LMNB1 (Lamin-B1) in Homo sapiens (entries 1 to 290 of 1451)

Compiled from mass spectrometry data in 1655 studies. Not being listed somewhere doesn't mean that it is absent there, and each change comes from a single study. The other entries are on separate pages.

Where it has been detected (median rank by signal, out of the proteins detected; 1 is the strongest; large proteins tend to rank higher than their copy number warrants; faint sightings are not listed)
* cortical plate [no. 6 of 2600 (1 study)]
* ventricular zone [no. 8 of 2600 (1 study)]
* umbilical cord blood [no. 10 of 2200 (1 study)]
* thymus [no. 13 of 3100 (1 study)]
* NALM-6 cells [no. 23 of 8100 (1 study)]
* embryoid bodies [no. 23 of 7200 (1 study)]
* neurons [no. 21 of 5800 (1 study)]
* acute myeloid leukemia cells [no. 19 of 4300 (1 study)]
* peripheral blood AML blasts [no. 22 of 5500 (1 study)]
* iPSC-derived neural cells [no. 28 of 8300 (1 study)]
* double-positive cells [no. 25 of 5800 (1 study)]
* iPSC-derived neuronal cells [no. 29 of 7600 (1 study)]
* CD4+CCR6+ T cells [no. 24 of 5000 (1 study)]
* KYSE-270 cells [no. 33 of 8300 (1 study)]
* peripheral blood leukemia cells [no. 28 of 5600 (3 studies, 26 to 36)]
* RH36 cells [no. 25 of 4300 (1 study)]
* regulatory T cells [no. 23 of 3100 (1 study)]
* CD34+ hematopoietic stem/progenitor cells [no. 36 of 7000 (1 study)]
* chronic lymphocytic leukemia cells [no. 28 of 3800 (3 studies, 12 to 36)]
* iPSC-derived cardioids [no. 31 of 4600 (1 study)]
* SU.86.86 cells [no. 41 of 7900 (1 study)]
* giant cell tumor of bone cells [no. 39 of 7000 (1 study)]
* TEX cells [no. 39 of 6800 (1 study)]
* naive T cells [no. 35 of 5400 (1 study)]
* B cells [no. 26 of 2900 (3 studies, 17 to 260)]
* OCI-AML2 cells [no. 36 of 5200 (2 studies, 25 to 46)]
* COR-L24 cells [no. 47 of 8500 (1 study)]
* AML blasts [no. 40 of 5800 (2 studies, 27 to 53)]
* 293T cells (Homo sapiens with Severe acute respiratory syndrome coronavirus 2) [no. 46 of 7600 (1 study)]
* peripheral blood leukocytes [no. 34 of 4100 (1 study)]
* RS4;11 cells [no. 41 of 5800 (1 study)]
* naive B cells [no. 31 of 3300 (2 studies, 29 to 33)]
* CD34+ bone marrow cells [no. 36 of 4100 (1 study)]
* HSC-6 cells [no. 32 of 3200 (1 study)]
* neural stem cell spheroids [no. 29 of 2600 (1 study)]
* CD4+ T cells [no. 30 of 2700 (5 studies, 8 to 84)]
* SIG-M5 cells [no. 45 of 5800 (1 study)]
* memory T cells [no. 45 of 5500 (1 study)]
* proximal tubular epithelial cells [no. 49 of 6400 (1 study)]
* medulloblastoma tumor [no. 56 of 8300 (1 study)]
* medulloblastoma [no. 54 of 7700 (2 studies, 48 to 60)]
* conventional CD4+ T cells [no. 34 of 3000 (1 study)]
* PLB-985 cells [no. 50 of 5900 (1 study)]
* TT cells [no. 59 of 8100 (1 study)]
* induced regulatory T cells [no. 39 of 3500 (1 study)]
* peripheral blood mononuclear cells [no. 51 of 5900 (5 studies, 8 to 120)]
* Flp-In T-REx 293 cells [no. 61 of 8300 (1 study)]
* MD55A3 cells [no. 59 of 7700 (1 study)]
* iPSC-derived cardiac cells [no. 56 of 6800 (1 study)]
* EOL-1 cells [no. 52 of 5900 (1 study)]
* neural progenitor cells [no. 52 of 5700 (5 studies, 25 to 340)]
* KARPAS-45 cells [no. 40 of 3400 (1 study)]
* OCI-AML5 cells [no. 53 of 5900 (1 study)]
* NCI-H929 cells [no. 64 of 8500 (1 study)]
* ML-2 cells [no. 53 of 5800 (1 study)]
* Ewing sarcoma xenograft tumors (Homo sapiens with Mus musculus) [no. 52 of 5600 (1 study)]
* iPSC-derived neural stem cells [no. 27 of 1500 (1 study)]
* CD8+ CAR-T cells [no. 56 of 6400 (1 study)]
* HPB-ALL cells [no. 40 of 3200 (1 study)]
* D283 Med cells [no. 69 of 9600 (1 study)]
* MEL202 R625G-DEG cells [no. 63 of 7900 (1 study)]
* monocytes (Homo sapiens with Zika virus) [no. 38 of 2800 (1 study)]
* ERα-CALUX cells [no. 49 of 4700 (1 study)]
* HSMM-C3 cells [no. 46 of 4100 (1 study)]
* ME-1 cells [no. 55 of 5800 (1 study)]
* bone marrow leukemic blasts [no. 34 of 2200 (1 study)]
* CD3+ T cells [no. 41 of 3100 (1 study)]
* LNCaP-abl cells [no. 32 of 1900 (1 study)]
* THP-1 macrophages (Homo sapiens with Vaccinia virus) [no. 63 of 7200 (1 study)]
* KBM-7 cells [no. 65 of 7500 (1 study)]
* MKL-1 cells (Homo sapiens with Merkel cell polyomavirus) [no. 47 of 3900 (1 study)]
* iPSC-derived podocytes [no. 44 of 3400 (1 study)]
* pericytes (Homo sapiens with Severe acute respiratory syndrome coronavirus 2) [no. 61 of 6500 (1 study)]
* THP-1 cells (Homo sapiens with Semliki Forest virus) [no. 54 of 4900 (1 study)]
* monocytes [no. 42 of 2900 (4 studies, 32 to 60)]
* NB4 cells [no. 54 of 4900 (2 studies, 50 to 58)]
* VCaP cells [no. 62 of 6300 (2 studies, 54 to 69)]
* cortical organoids [no. 54 of 4800 (5 studies, 40 to 94)]
* cervical squamous cell carcinoma cells [no. 62 of 6300 (1 study)]
* OCI-AML3 cells [no. 52 of 4300 (3 studies, 41 to 180)]
* HMC3 cells [no. 71 of 8100 (2 studies, 69 to 73)]
* PNT1A cells [no. 58 of 5300 (1 study)]
* Huh7 cells (Homo sapiens with SARS coronavirus) [no. 65 of 6500 (1 study)]
* P12-ICHIKAWA cells [no. 47 of 3300 (1 study)]
* Huh7 cells (Homo sapiens with MERS coronavirus) [no. 68 of 6900 (1 study)]
* 1321N1 cells [no. 86 of 11000 (1 study)]
* PL-21 cells [no. 63 of 5700 (1 study)]
* MCF7 and T47D cells [no. 72 of 7400 (1 study)]
* HSB-2 cells [no. 49 of 3300 (1 study)]
* MOLT-4 cells [no. 64 of 5600 (2 studies, 49 to 78)]
* T-ALL cells [no. 60 of 4800 (2 studies, 29 to 90)]
* Mono-Mac-6 cells [no. 67 of 6000 (1 study)]
* intermediate monocytes [no. 56 of 4100 (1 study)]
* SF188 cells [no. 46 of 2800 (1 study)]
* pericytes (Homo sapiens with Human immunodeficiency virus 1 with Severe acute respiratory syndrome coronavirus 2) [no. 72 of 6500 (1 study)]
* CCRF-CEM cells [no. 54 of 3600 (1 study)]
* OMM2.3 cells [no. 52 of 3300 (1 study)]
* pluripotent stem cell-derived neurons [no. 58 of 4100 (1 study)]
* CD4+ CAR-T cells [no. 65 of 5100 (1 study)]
* Kasumi-1 cells [no. 61 of 4500 (3 studies, 53 to 140)]
* colorectal adenoma [no. 66 of 5200 (2 studies, 41 to 92)]
* brainstem organoids [no. 51 of 3000 (1 study)]
* GSC456 glioblastoma stem cells [no. 78 of 7000 (1 study)]
* JeKo-1 cells [no. 70 of 5500 (1 study)]
* OCI-Ly1 cells [no. 84 of 7900 (1 study)]
* urothelial tumor cells [no. 58 of 3700 (1 study)]
* AML cells [no. 74 of 5800 (4 studies, 32 to 1200)]
* ALL-SIL cells [no. 56 of 3300 (1 study)]
* SK-N-BE(2) cells (Homo sapiens with Human alphaherpesvirus 3) [no. 73 of 5600 (1 study)]
* SD-1 cells [no. 75 of 5700 (1 study)]
* MM6 cells [no. 78 of 5900 (1 study)]
* leukemic stem/progenitor cells [no. 90 of 7800 (1 study)]
* MOLT-16 cells [no. 59 of 3400 (1 study)]
* mobilized peripheral blood CD34+ cells [no. 93 of 8300 (1 study)]
* neural stem cells [no. 94 of 8400 (2 studies, 91 to 98)]
* Burkitt lymphoma tumor [no. 72 of 4900 (1 study)]
* urothelial tumoroids [no. 64 of 3800 (1 study)]
* HBLAK cells [no. 52 of 2400 (1 study)]
* lentoid bodies [no. 99 of 8700 (1 study)]
* naive pluripotent stem cells [no. 70 of 4300 (1 study)]
* astrocytes (Homo sapiens with Human immunodeficiency virus 1 with Severe acute respiratory syndrome coronavirus 2) [no. 80 of 5600 (1 study)]
* CD8+ T cells [no. 50 of 2100 (5 studies, 26 to 1000)]
* activated CD4+ T cells [no. 65 of 3400 (1 study)]
* LS1034 cells [no. 99 of 7900 (1 study)]
* PEO1 cells [no. 89 of 6300 (1 study)]
* BPH1 cells [no. 45 of 1600 (1 study)]
* DKFZ-BT66 cells [no. 86 of 5700 (1 study)]
* embryonic stem cells [no. 97 of 7100 (6 studies, 50 to 320)]
* BeWo b30 cells [no. 74 of 4000 (1 study)]
* SEM cells [no. 110 of 8100 (1 study)]
* low-density neutrophils [no. 67 of 3200 (1 study)]
* THP-1 cells (Homo sapiens with Mycobacterium marinum) [no. 65 of 3100 (1 study)]
* tumor [no. 93 of 6200 (1 study)]
* T2 cells [no. 81 of 4700 (1 study)]
* SCC-25 cells [no. 68 of 3300 (1 study)]
* Hep3B2.1-7 cells [no. 97 of 6600 (1 study)]
* RC-K8 cells [no. 110 of 7800 (1 study)]
* SKM-1 cells [no. 93 of 6000 (1 study)]
* iPSC-derived astrocytes (Homo sapiens with JC polyomavirus) [no. 110 of 7600 (1 study)]
* LNCaP AI cells [no. 100 of 6700 (1 study)]
* iPSC-derived retinal pigment epithelium [no. 110 of 7600 (1 study)]
* neutrophils [no. 66 of 2900 (5 studies, 46 to 160)]
* osteosarcoma cells [no. 100 of 7100 (1 study)]
* SK-N-SH cells [no. 72 of 3300 (1 study)]
* skin-derived mast cells [no. 80 of 4100 (1 study)]
* NCM460 cells [no. 46 of 1300 (1 study)]
* KM12L4a cells [no. 95 of 5600 (1 study)]
* cerebral organoids [no. 93 of 5400 (9 studies, middle half 29 to 130)]
* H9 embryonic stem cells [no. 86 of 4600 (1 study)]
* pericytes [no. 100 of 6500 (1 study)]
* breast cell lines [no. 62 of 2300 (1 study)]
* HEL92.1.7 cells [no. 98 of 5800 (1 study)]
* JJN-3 cells [no. 120 of 8400 (1 study)]
* 293T cells [no. 95 of 5400 (2 studies, 41 to 150)]
* SW48 cells [no. 76 of 3400 (1 study)]
* 1411H cells [no. 60 of 2100 (1 study)]
* Huh7 cells (Homo sapiens with Severe acute respiratory syndrome coronavirus 2) [no. 100 of 5900 (2 studies, 50 to 150)]
* THP-1 cells [no. 88 of 4400 (20 studies, middle half 64 to 120)]
* glioblastoma stem cells [no. 72 of 2900 (2 studies, 38 to 110)]
* induced neurons [no. 100 of 5900 (5 studies, 16 to 310)]
* hESC-derived organoids [no. 120 of 7200 (1 study)]
* KMS-34 cells [no. 93 of 4700 (1 study)]
* HAP1 cells [no. 110 of 7000 (12 studies, middle half 78 to 200)]
* LS180 cells [no. 140 of 11000 (1 study)]
* pancreatic neuroendocrine neoplasm [no. 120 of 7000 (1 study)]
* LOUCY cells [no. 84 of 3600 (1 study)]
* cultured cancer cells [no. 130 of 8300 (1 study)]
* AC16 cells (Homo sapiens with Severe acute respiratory syndrome coronavirus 2) [no. 92 of 4400 (1 study)]
* stem cell-derived cerebral organoids [no. 100 of 5600 (1 study)]
* frontal lobe [no. 77 of 3000 (1 study)]
* OVCAR-3 cells [no. 120 of 7300 (3 studies, 76 to 470)]
* kidney organoids [no. 88 of 3800 (2 studies, 41 to 140)]
* pheochromocytoma cells [no. 86 of 3600 (1 study)]
* SKOV3-IP1 cells [no. 110 of 6300 (1 study)]
* bone marrow [no. 89 of 3800 (2 studies, 61 to 120)]
* midbrain organoids [no. 96 of 4400 (2 studies, 46 to 150)]
* 1BR3-hTERT cells [no. 120 of 7400 (1 study)]
* SW480 and SW620 cells [no. 89 of 3700 (1 study)]
* C-28/I2 cells [no. 91 of 3800 (1 study)]
* GAMG cells [no. 120 of 7000 (2 studies, 60 to 190)]
* Ewing sarcoma cells [no. 130 of 7300 (1 study)]
* OV231 cells [no. 130 of 7200 (1 study)]
* N/TERT-1 keratinocytes [no. 120 of 6900 (1 study)]
* U2OS cells [no. 100 of 4800 (20 studies, middle half 73 to 180)]
* TIG-3 cells [no. 120 of 6700 (1 study)]
* SUP-T1 cells [no. 79 of 2700 (2 studies, 42 to 120)]
* gastric cancer cell lines [no. 130 of 7500 (1 study)]
* pancreatic duct-like organoids [no. 110 of 5200 (2 studies, 84 to 140)]
* astrocytes (Homo sapiens with Severe acute respiratory syndrome coronavirus 2) [no. 120 of 5600 (1 study)]
* Panc 10.05 cells [no. 110 of 5500 (1 study)]
* enteroids [no. 120 of 6300 (1 study)]
* iPSC-derived neural stem cells (Homo sapiens with Dengue virus) [no. 60 of 1500 (1 study)]
* HepAD38 cells [no. 100 of 4400 (1 study)]
* ovarian tumor [no. 130 of 7300 (3 studies, 120 to 290)]
* iPSC-derived neural stem cells (Homo sapiens with Zika virus) [no. 61 of 1500 (1 study)]
* 22Rv1 cells [no. 110 of 5100 (9 studies, middle half 53 to 310)]
* brain organoids (Homo sapiens with Oropouche virus) [no. 120 of 5200 (1 study)]
* Mast97 cells [no. 150 of 8700 (1 study)]
* SH-SY5Y cells [no. 130 of 7100 (16 studies, middle half 100 to 230)]
* iPS cells [no. 93 of 3400 (5 studies, 53 to 240)]
* Jurkat cells [no. 110 of 5000 (20 studies, middle half 81 to 170)]
* VM-Cub-1 cells [no. 79 of 2400 (1 study)]
* 451Lu cells [no. 100 of 4000 (1 study)]
* SK-N-SH cells (Homo sapiens with Japanese encephalitis virus) [no. 93 of 3200 (1 study)]
* pleura [no. 120 of 5500 (1 study)]
* CHLA-266 cells [no. 87 of 2700 (1 study)]
* ovarian carcinoma [no. 110 of 4400 (1 study)]
* mesangial cells [no. 140 of 6800 (1 study)]
* KG-1a cells [no. 130 of 6000 (1 study)]
* low-grade serous ovarian cancer cells [no. 98 of 3400 (1 study)]
* induced pluripotent stem cells [no. 140 of 7000 (20 studies, middle half 85 to 280)]
* Merkel cell carcinoma xenograft tumor (Homo sapiens with Mus musculus) [no. 180 of 11000 (1 study)]
* mammary xenograft tumor (Homo sapiens with Mus musculus) [no. 150 of 8100 (1 study)]
* decidua [no. 74 of 1900 (1 study)]
* CD8+ T cell clones [no. 91 of 2800 (1 study)]
* Calu-3 cells [no. 150 of 7400 (2 studies, 47 to 250)]
* MAST109 cells [no. 160 of 8700 (1 study)]
* KM12 cells [no. 130 of 5500 (2 studies, 110 to 140)]
* cortical neurons [no. 80 of 2200 (1 study)]
* LM2 cells [no. 150 of 7400 (1 study)]
* iPSC-derived cortical neurons [no. 130 of 5500 (2 studies, 95 to 160)]
* LPS141 cells [no. 140 of 6600 (1 study)]
* PeTa cells [no. 100 of 3700 (1 study)]
* Caco-2 cells (Homo sapiens with Severe acute respiratory syndrome coronavirus 2) [no. 120 of 5100 (4 studies, 78 to 160)]
* retinal pigment epithelium [no. 150 of 7100 (1 study)]
* ACH-3P cells [no. 90 of 2600 (1 study)]
* Capan-2 cells [no. 87 of 2400 (3 studies, 82 to 130)]
* skeletal muscle organoids [no. 54 of 920 (1 study)]
* internal thoracic artery endothelial cells [no. 98 of 3000 (1 study)]
* KCNR cells [no. 170 of 8700 (1 study)]
* UT-7 cells [no. 140 of 5900 (1 study)]
* iPSC-derived dopaminergic neurons [no. 170 of 8800 (1 study)]
* pancreatic cancer cells [no. 140 of 6300 (3 studies, 23 to 340)]
* SNU-423 cells [no. 150 of 6600 (1 study)]
* melanoma [no. 160 of 7300 (3 studies, 150 to 4300)]
* T cells [no. 110 of 3700 (7 studies, 38 to 260)]
* DKFZ-BT40 cells [no. 140 of 5600 (1 study)]
* SK-N-SH cells (Homo sapiens with West Nile virus) [no. 110 of 3200 (1 study)]
* KG-1 cells [no. 150 of 6000 (1 study)]
* liver sinusoidal endothelial cells [no. 160 of 6800 (1 study)]
* WM239A cells [no. 160 of 7200 (1 study)]
* RD cells [no. 170 of 7700 (2 studies, 36 to 300)]
* SeAx cells [no. 110 of 3500 (1 study)]
* SW1990 cells [no. 160 of 7000 (1 study)]
* cancer cell lines [no. 160 of 6900 (2 studies, 140 to 180)]
* AC16 cells [no. 160 of 6500 (2 studies, 110 to 200)]
* metastatic tumor [no. 88 of 2100 (1 study)]
* trophectoderm-like cells [no. 180 of 8600 (1 study)]
* SK-MEL-239 cells [no. 130 of 4700 (1 study)]
* A549 cells (Homo sapiens with Human adenovirus C serotype 5) [no. 150 of 5600 (1 study)]
* ovarian clear cell carcinoma cells [no. 150 of 6100 (1 study)]
* Expi293F cells [no. 120 of 3400 (1 study)]
* RPMI-8226 cells [no. 140 of 4900 (3 studies, 67 to 310)]
* Flp-In 293 cells [no. 180 of 7700 (1 study)]
* H460 cells [no. 140 of 4800 (2 studies, 130 to 140)]
* SaOS-2 cells [no. 150 of 5400 (2 studies, 120 to 170)]
* HaCaT cells (Homo sapiens with Human alphaherpesvirus 1) [no. 150 of 5800 (1 study)]
* SNU-C5 cells [no. 180 of 8000 (1 study)]
* fibroblasts (Homo sapiens with Human betaherpesvirus 5) [no. 170 of 6900 (1 study)]
* lymphoblastoid cells [no. 130 of 3600 (2 studies, 100 to 150)]
* SNU-C5 cells (Homo sapiens with Escherichia coli) [no. 200 of 9100 (1 study)]
* Calu-3 cells (Homo sapiens with Severe acute respiratory syndrome coronavirus 2) [no. 180 of 7400 (4 studies, 79 to 680)]
* transplanted colon organoids [no. 140 of 4700 (1 study)]
* luminal progenitor cells [no. 160 of 5800 (1 study)]
* Ishikawa cells [no. 160 of 5400 (2 studies, 30 to 280)]
* SK-N-SH cells (Homo sapiens with Severe acute respiratory syndrome coronavirus 2) [no. 140 of 4600 (1 study)]
* A549-hACE2 cells (Homo sapiens with Severe acute respiratory syndrome coronavirus 2) [no. 180 of 6700 (1 study)]
* A549-hACE2 cells [no. 180 of 6700 (1 study)]
* T-REx-293 cells [no. 180 of 7100 (2 studies, 160 to 200)]
* EA.hy926 cells [no. 190 of 7900 (2 studies, 170 to 210)]
* CHME3 cells [no. 130 of 3800 (1 study)]
* ascending colon [no. 100 of 2300 (1 study)]
* U1 cells (Homo sapiens with Human immunodeficiency virus 1) [no. 170 of 6400 (1 study)]
* Caco-2 cells [no. 160 of 5200 (5 studies, 82 to 1000)]
* ileum [no. 130 of 3500 (1 study)]
* HEK293 Flp-In cells [no. 200 of 8400 (1 study)]
* endothelial cells [no. 110 of 2700 (2 studies, 100 to 120)]
* gastric tumor tissue immune cells [no. 89 of 1600 (1 study)]
* MDA-MB-468 cells [no. 160 of 5600 (5 studies, 110 to 220)]
* stem cell-derived islets [no. 150 of 4700 (1 study)]
* WaGa cells (Homo sapiens with Merkel cell polyomavirus) [no. 140 of 4200 (1 study)]
* endometrial organoids [no. 72 of 1100 (1 study)]
* NBL-S cells [no. 140 of 3900 (1 study)]
* SK-OV-3 cells [no. 140 of 3900 (5 studies, 110 to 450)]
* HEK293T cells (Homo sapiens with Severe acute respiratory syndrome coronavirus 2) [no. 160 of 5200 (1 study)]
* SW480 cells [no. 180 of 6500 (9 studies, middle half 82 to 350)]
* BT40 cells [no. 160 of 4600 (1 study)]
* HCA2 fibroblasts [no. 100 of 2000 (1 study)]
* arterial media [no. 59 of 670 (1 study)]
* MCF7 cells [no. 150 of 4100 (38 studies, middle half 97 to 240)]